# ant-1.2 – ADP/ATP translocase, Caenorhabditis elegans [O01813]

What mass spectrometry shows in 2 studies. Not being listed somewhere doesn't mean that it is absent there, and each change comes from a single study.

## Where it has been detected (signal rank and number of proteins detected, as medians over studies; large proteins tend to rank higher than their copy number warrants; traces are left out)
adult worm; rank 52 of 1900 (1 study)
dauer larva; rank 2000 of 3100 (1 study)

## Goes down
mobility class C vs mobility class A, in single whole aged Caenorhabditis elegans worms: 2.1-fold (n=10)